Zinc finger protein 600 (Zfp600) in Mus musculus [A2A7V0]

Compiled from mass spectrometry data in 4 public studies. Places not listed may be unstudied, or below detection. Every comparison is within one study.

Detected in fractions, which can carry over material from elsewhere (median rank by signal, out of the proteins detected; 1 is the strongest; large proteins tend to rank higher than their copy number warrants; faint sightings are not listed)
* embryonic stem cells, nucleus  no. 610 of 3100 (1 study)

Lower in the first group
* mouse embryonic stem cells (E14TG2a) differentiated towards epiblast-like cells | 72 h of epiblast-like cell induction vs untreated | 3.1-fold (n=4)

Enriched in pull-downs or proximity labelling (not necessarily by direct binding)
* streptavidin pull-downs of biotinylated proteins from nuclei of mouse embryonic stem cells | full-length ZFP57-TurboID pull-down vs TurboID alone | 5.7-fold (n=4)
* anti-GFP pull-downs from nuclear extracts of mouse E14 embryonic stem cells | SPIC-GFP pull-down vs wild-type control pull-down, 2i inhibitors and LIF for 3 days | 3.4-fold (n=3)

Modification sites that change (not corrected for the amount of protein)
* S131 phosphorylation (A2A7V0): mouse embryonic stem cells (E14TG2a) differentiated towards epiblast-like cells | 72 h of epiblast-like cell induction vs untreated | 2.3-fold lower (n=4)